# trxA, Thioredoxin, Mycobacterium tuberculosis

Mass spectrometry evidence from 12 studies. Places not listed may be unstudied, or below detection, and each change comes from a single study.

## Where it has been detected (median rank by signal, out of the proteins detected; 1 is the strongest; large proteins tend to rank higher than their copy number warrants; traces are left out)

- cultured cells	#98 of 2000 (11 studies, middle half 62 to 220)

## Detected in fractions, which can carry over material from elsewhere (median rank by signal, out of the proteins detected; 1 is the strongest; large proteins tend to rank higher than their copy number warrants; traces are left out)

- cultured cells, culture medium	#100 of 760 (2 studies, 79 to 130)

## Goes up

- acid stress pH 4.5 vs pH 6.5 — culture filtrate of Mycobacterium tuberculosis clinical isolate S169 cultures — 6.2-fold (n=3)